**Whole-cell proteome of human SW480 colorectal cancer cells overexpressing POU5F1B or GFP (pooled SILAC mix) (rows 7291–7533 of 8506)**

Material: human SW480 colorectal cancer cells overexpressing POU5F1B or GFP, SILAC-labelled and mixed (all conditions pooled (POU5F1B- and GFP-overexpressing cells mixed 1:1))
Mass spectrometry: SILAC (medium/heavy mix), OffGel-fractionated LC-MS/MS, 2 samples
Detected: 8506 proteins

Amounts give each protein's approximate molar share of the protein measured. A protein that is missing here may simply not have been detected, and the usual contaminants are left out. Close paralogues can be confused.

gene name	description	share (ppm)
CPAP	Centrosomal P4.1-associated protein	1.2
TOX2	TOX high mobility group box family member 2	1.2
RUNDC1	RUN domain-containing protein 1	1.2
ERCC6	DNA excision repair protein ERCC-6	1.2
PLEKHA8P1/PLEKHA8	Putative protein PLEKHA9	1.2
PTPRS	Receptor-type tyrosine-protein phosphatase S	1.2
SERPINI1	Neuroserpin	1.2
TUBA8	Tubulin alpha-8 chain	1.2
MNT	Max-binding protein MNT	1.2
NR3C1	Glucocorticoid receptor	1.2
PDZD8	PDZ domain-containing protein 8	1.2
LMBRD2	G-protein coupled receptor-associated protein LMBRD2	1.2
FAM200C	Protein FAM200C	1.2
KMT2D	Histone-lysine N-methyltransferase 2D	1.2
TARS3	Threonine--tRNA ligase 2, cytoplasmic	1.2
TNIP2	TNFAIP3-interacting protein 2	1.2
NEDD9	Enhancer of filamentation 1	1.2
ADGRF1	Adhesion G-protein coupled receptor F1	1.2
MARVELD2	MARVEL domain containing 2	1.2
FUT11	GDP-fucose protein O-fucosyltransferase 4	1.2
SAMD9	Sterile alpha motif domain-containing protein 9	1.2
FN1	Fibronectin	1.2
TUT4	Terminal uridylyltransferase 4	1.2
PRIMPOL	DNA-directed primase/polymerase protein	1.2
MLXIP	MLX-interacting protein	1.2
ARVCF	Splicing regulator ARVCF	1.2
CSNK1G2	Casein kinase I isoform gamma-2	1.2
B4GALNT3	Beta-1,4-N-acetylgalactosaminyltransferase 3	1.2
FAM83F	Protein FAM83F	1.2
SPRY2	Protein sprouty homolog 2	1.2
TMEM62	Transmembrane protein 62	1.2
ZBTB48	Zinc finger and BTB domain-containing protein 48	1.2
ADGRG2	Adhesion G-protein coupled receptor G2	1.2
GSE1	Genetic suppressor element 1	1.2
PLCG2	1-phosphatidylinositol 4,5-bisphosphate phosphodiesterase gamma-2	1.2
TTC7B	Tetratricopeptide repeat protein 7B	1.2
HERC1	Probable E3 ubiquitin-protein ligase HERC1	1.2
TNRC6B	Trinucleotide repeat-containing gene 6B protein	1.2
TAF1B	TATA box-binding protein-associated factor RNA polymerase I subunit B	1.2
MTBP	Mdm2-binding protein	1.2
DGCR2	Integral membrane protein DGCR2/IDD	1.2
SGO2	Shugoshin 2	1.2
ZNF562	Zinc finger protein 562	1.2
NPAT	Protein NPAT	1.2
BMP2K	BMP-2-inducible protein kinase	1.2
KIF18B	Kinesin-like protein KIF18B	1.2
GPR107	Protein GPR107	1.2
SPHK2	Sphingosine kinase 2	1.2
NABP2/NABP1	SOSS complex subunit B1	1.2
TRPM4	Transient receptor potential cation channel subfamily M member 4	1.1
ZBED1	E3 SUMO-protein ligase ZBED1	1.1
MED26	Mediator of RNA polymerase II transcription subunit 26	1.1
FKBP7	Peptidyl-prolyl cis-trans isomerase FKBP7	1.1
MREG	Melanoregulin	1.1
CASP9	Caspase-9	1.1
SUPT20HL1	Transcription factor SPT20 homolog-like 1	1.1
RASSF2	Ras association domain-containing protein 2	1.1
TRAF3IP1	TRAF3-interacting protein 1	1.1
RUFY3	Protein RUFY3	1.1
TSTD2	Thiosulfate sulfurtransferase/rhodanese-like domain-containing protein 2	1.1
SKI	Ski oncogene	1.1
B3GALNT2	UDP-GalNAc:beta-1,3-N-acetylgalactosaminyltransferase 2	1.1
EN2	Homeobox protein engrailed-2	1.1
ZNF324	Zinc finger protein 324A	1.1
TTC13	Tetratricopeptide repeat protein 13	1.1
AHNAK2	Protein AHNAK2	1.1
LIPE	Hormone-sensitive lipase	1.1
ITPRIPL1	Inositol 1,4,5-trisphosphate receptor-interacting protein-like 1	1.1
DCAF15	DDB1- and CUL4-associated factor 15	1.1
IFIT3	Interferon-induced protein with tetratricopeptide repeats 3	1.1
OGFRL1	Opioid growth factor receptor-like protein 1	1.1
GALNT10	Polypeptide N-acetylgalactosaminyltransferase 10	1.1
FURIN	Furin	1.1
STK35	Serine/threonine-protein kinase 35	1.1
JMY	Junction-mediating and -regulatory protein	1.1
RLIM	E3 ubiquitin-protein ligase RLIM	1.1
ATXN1	Ataxin-1	1.1
EFR3B	Protein EFR3 homolog B	1.1
COA4	Cytochrome c oxidase assembly factor 4 homolog, mitochondrial	1.1
ATP7A	Copper-transporting ATPase 1	1.1
PIP5K1C	Phosphatidylinositol 4-phosphate 5-kinase type-1 gamma	1.1
STRADA	STE20-related kinase adapter protein alpha	1.1
AMDHD1	Probable imidazolonepropionase	1.1
ROR2	Tyrosine-protein kinase transmembrane receptor ROR2	1.1
OGFOD2	2-oxoglutarate and iron-dependent oxygenase domain-containing protein 2	1.1
FBXO42	F-box only protein 42	1.1
KCTD21	BTB/POZ domain-containing protein KCTD21	1.1
CAMKMT	Calmodulin-lysine N-methyltransferase	1.1
DCUN1D4	DCN1-like protein 4	1.1
TMEM248	Transmembrane protein 248	1.1
FAM117B	Protein FAM117B	1.1
SNX29	Sorting nexin-29	1.1
SAMD10	Sterile alpha motif domain-containing protein 10	1.1
SIAE	Sialate O-acetylesterase	1.1
POF1B	Protein POF1B	1.1
EDEM2	ER degradation-enhancing alpha-mannosidase-like protein 2	1.1
RBPMS	RNA-binding protein with multiple splicing	1.1
SV2A	Synaptic vesicle glycoprotein 2A	1.1
OTUD3	OTU domain-containing protein 3	1.1
LYZ	Lysozyme C	1.1
NEK6	Serine/threonine-protein kinase Nek6	1.1
BRWD3	Bromodomain and WD repeat-containing protein 3	1.1
GAS6	Growth arrest-specific protein 6	1.1
ATAD2B	ATPase family AAA domain-containing protein 2B	1.1
LATS2	Serine/threonine-protein kinase LATS2	1.1
AMACR	Alpha-methylacyl-CoA racemase	1.1
RARA	Retinoic acid receptor alpha	1.1
GPD1	Glycerol-3-phosphate dehydrogenase [NAD(+)], cytoplasmic	1.1
ENTPD4	Ectonucleoside triphosphate diphosphohydrolase 4	1.1
MINDY4	Probable ubiquitin carboxyl-terminal hydrolase MINDY-4	1
LIPT2	Octanoyl-[acyl-carrier-protein]:protein N-octanoyltransferase LIPT2, mitochondrial	1
TLN2	Talin-2	1
DOCK4	Dedicator of cytokinesis protein 4	1
TRMO	tRNA (adenine(37)-N6)-methyltransferase	1
ZNF106	Zinc finger protein 106	1
ESS2	Splicing factor ESS-2 homolog	1
CSPP1	Centrosome and spindle pole-associated protein 1	1
CRTC3	CREB-regulated transcription coactivator 3	1
NAGS	N-acetylglutamate synthase, mitochondrial	1
KAT14	Cysteine-rich protein 2-binding protein	1
MAP3K1	Mitogen-activated protein kinase kinase kinase 1	1
ARHGEF28	Rho guanine nucleotide exchange factor 28	1
SNX25	Sorting nexin-25	1
ADGRE2	Adhesion G protein-coupled receptor E2	1
DTX3	Probable E3 ubiquitin-protein ligase DTX3	1
ERF	ETS domain-containing transcription factor ERF	1
MCM10	Protein MCM10 homolog	1
ZNF408	Zinc finger protein 408	1
ACOT11	Acyl-coenzyme A thioesterase 11	1
CLK4	Dual specificity protein kinase CLK4	1
BRPF3	Bromodomain and PHD finger-containing protein 3	1
MVB12B	Multivesicular body subunit 12B	1
MX1	Interferon-induced GTP-binding protein Mx1	1
INPP5A	Inositol polyphosphate-5-phosphatase A	1
RANBP17	Ran-binding protein 17	1
SMOX	Spermine oxidase	1
HNF4A/HNF4G	Hepatocyte nuclear factor 4-alpha	1
GALNT3	Polypeptide N-acetylgalactosaminyltransferase 3	1
TENT2	Poly(A) RNA polymerase GLD2	1
VASN	Vasorin	1
GPR155	Lysosomal cholesterol signaling protein	1
ST3GAL4	CMP-N-acetylneuraminate-beta-galactosamide-alpha-2,3-sialyltransferase 4	1
BBS2	BBSome complex member BBS2	1
SLC25A44	Solute carrier family 25 member 44	1
SNAPC3	snRNA-activating protein complex subunit 3	1
SBF2	Myotubularin-related protein 13	1
ZKSCAN8	Zinc finger protein with KRAB and SCAN domains 8	1
RIMKLB	Beta-citrylglutamate synthase B	0.99
CGNL1	Cingulin-like protein 1	0.99
UBN1	Ubinuclein-1	0.99
FBRSL1	Fibrosin-1-like protein	0.99
FAM161A	Protein FAM161A	0.99
TTC31	Tetratricopeptide repeat protein 31	0.98
PTPN18	Tyrosine-protein phosphatase non-receptor type 18	0.98
BCDIN3D	RNA 5'-monophosphate methyltransferase	0.98
RNF4	E3 ubiquitin-protein ligase RNF4	0.98
ESCO1	N-acetyltransferase ESCO1	0.98
BCORL1	BCL-6 corepressor-like protein 1	0.98
TTLL4	Tubulin monoglutamylase TTLL4	0.98
HNF1A	Hepatocyte nuclear factor 1-alpha	0.98
LOXL4	Lysyl oxidase homolog 4	0.98
RSPRY1	RING finger and SPRY domain-containing protein 1	0.98
ZSWIM1	Zinc finger SWIM domain-containing protein 1	0.97
DYNC2I1	Cytoplasmic dynein 2 intermediate chain 1	0.97
NEK4	Serine/threonine-protein kinase Nek4	0.97
DIP2A	Disco-interacting protein 2 homolog A	0.97
MYRF	Myelin regulatory factor	0.97
ZNF48	Zinc finger protein 48	0.97
CCPG1	Cell cycle progression protein 1	0.97
KIF16B	Kinesin-like protein KIF16B	0.97
ZNF189	Zinc finger protein 189	0.96
TGFBI	Transforming growth factor-beta-induced protein ig-h3	0.96
PEX12	Peroxisome assembly protein 12	0.96
TTLL5	Tubulin polyglutamylase TTLL5	0.96
IKBKE	Inhibitor of nuclear factor kappa-B kinase subunit epsilon	0.96
ZNF254	Zinc finger protein 254	0.96
DNAJC21	DnaJ homolog subfamily C member 21	0.96
LRRC14	Leucine-rich repeat-containing protein 14	0.96
SFMBT1	Scm-like with four MBT domains protein 1	0.95
LY75/CD302	Lymphocyte antigen 75	0.95
PLD6	Mitochondrial cardiolipin hydrolase	0.95
ST8SIA2	Alpha-2,8-sialyltransferase 8B	0.95
TANC2	Protein TANC2	0.95
TMEM115	Transmembrane protein 115	0.95
HROB	Homologous recombination OB-fold protein	0.94
IRS1	Insulin receptor substrate 1	0.94
KIF26A	Kinesin-like protein KIF26A	0.94
STK40	Serine/threonine-protein kinase 40	0.94
L3MBTL3	Lethal(3)malignant brain tumor-like protein 3	0.94
PBLD	Phenazine biosynthesis-like domain-containing protein	0.94
DNAH8	Dynein axonemal heavy chain 8	0.93
TAPT1	Transmembrane anterior posterior transformation protein 1 homolog	0.93
SARAF	Store-operated calcium entry-associated regulatory factor	0.93
ERICH1	Glutamate-rich protein 1	0.93
KLF5	Krueppel-like factor 5	0.92
CASP10	Caspase-10	0.92
CCNE2	G1/S-specific cyclin-E2	0.92
GK5	Glycerol kinase 5	0.92
ACVR1	Activin receptor type-1	0.91
ZNF544	Zinc finger protein 544	0.91
ELF4	ETS-related transcription factor Elf-4	0.91
DNAH14	Dynein axonemal heavy chain 14	0.9
HOXB9	Homeobox protein Hox-B9	0.9
ALPG/ALPP	Alkaline phosphatase, germ cell type	0.9
TNS2	Tensin-2	0.9
ASPHD1	Aspartate beta-hydroxylase domain-containing protein 1	0.9
TROAP	Tastin	0.9
KLHDC3	Kelch domain-containing protein 3	0.9
ZNF888	Zinc finger protein 888	0.9
EEF1AKMT1	EEF1A lysine methyltransferase 1	0.89
SGSH	N-sulphoglucosamine sulphohydrolase	0.89
LRR1	Leucine-rich repeat protein 1	0.89
AZI2	5-azacytidine-induced protein 2	0.89
GNPTG	N-acetylglucosamine-1-phosphotransferase subunit gamma	0.89
GALNT16	Polypeptide N-acetylgalactosaminyltransferase 16	0.88
BICD1	Protein bicaudal D homolog 1	0.88
MRS2	Magnesium transporter MRS2 homolog, mitochondrial	0.88
ZRSR2	U2 small nuclear ribonucleoprotein auxiliary factor 35 kDa subunit-related protein 2	0.88
ZNF808	Zinc finger protein 808	0.88
HEXIM2	Protein HEXIM2	0.88
AFG1L	AFG1-like ATPase	0.88
MAP2K5	Dual specificity mitogen-activated protein kinase kinase 5	0.88
PASK	PAS domain-containing serine/threonine-protein kinase	0.88
YY1AP1	YY1-associated protein 1	0.88
ELAC1	Zinc phosphodiesterase ELAC protein 1	0.87
PIK3AP1	Phosphoinositide 3-kinase adapter protein 1	0.87
KAT6A	Histone acetyltransferase KAT6A	0.87
SRF	Serum response factor	0.87
TAF1A	TATA box-binding protein-associated factor RNA polymerase I subunit A	0.86
GAS2L3	GAS2-like protein 3	0.86
SEC61A2	Protein transport protein Sec61 subunit alpha isoform 2	0.86
AS3MT	Arsenite methyltransferase	0.86
CHPT1	Cholinephosphotransferase 1	0.86
PIKFYVE	1-phosphatidylinositol 3-phosphate 5-kinase	0.86
TMEM39B	Transmembrane protein 39B	0.86
KLHL21	Kelch-like protein 21	0.85
ACY3	N-acyl-aromatic-L-amino acid amidohydrolase (carboxylate-forming)	0.85
ATP2A3	Sarcoplasmic/endoplasmic reticulum calcium ATPase 3	0.85
ALDH3A1	Aldehyde dehydrogenase, dimeric NADP-preferring	0.85
POC1B	POC1 centriolar protein homolog B	0.85
ATXN1L	Ataxin-1-like	0.84
UBA7	Ubiquitin-like modifier-activating enzyme 7	0.84
RGS3	Regulator of G-protein signaling 3	0.84